**Canis lupus Fibulin-5 (FBLN5)**

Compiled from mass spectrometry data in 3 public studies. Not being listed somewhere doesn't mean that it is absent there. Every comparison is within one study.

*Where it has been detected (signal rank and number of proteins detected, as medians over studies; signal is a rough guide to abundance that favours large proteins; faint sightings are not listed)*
- mammary tumor  rank 49 of 2000 (1 study)
- cerebrospinal fluid  rank 49 of 1000 (1 study)
- endothelial colony-forming cells  rank 4900 of 7200 (1 study)

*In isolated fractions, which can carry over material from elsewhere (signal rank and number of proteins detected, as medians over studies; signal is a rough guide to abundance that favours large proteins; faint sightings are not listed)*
- cerebrospinal fluid, extracellular vesicles  rank 41 of 1300 (1 study)
- cerebrospinal fluid, SEC fraction 4  rank 41 of 1100 (1 study)
- cerebrospinal fluid, SEC fraction 5  rank 53 of 1200 (1 study)
- cerebrospinal fluid, depleted of abundant proteins  rank 67 of 1100 (1 study)